# DDOST Dolichyl-diphosphooligosaccharide--protein glycosyltransferase 48 kDa subunit in Felis catus

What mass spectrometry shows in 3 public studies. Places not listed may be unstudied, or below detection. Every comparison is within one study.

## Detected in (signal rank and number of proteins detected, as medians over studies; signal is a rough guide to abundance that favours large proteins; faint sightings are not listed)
• oocytes: #580 of 3200 (1 study)
• renal cortex: #560 of 2600 (1 study)
• connective tissue: #520 of 1800 (1 study)
• renal medulla: #670 of 2400 (1 study)
• skeletal muscle: #1200 of 2100 (1 study)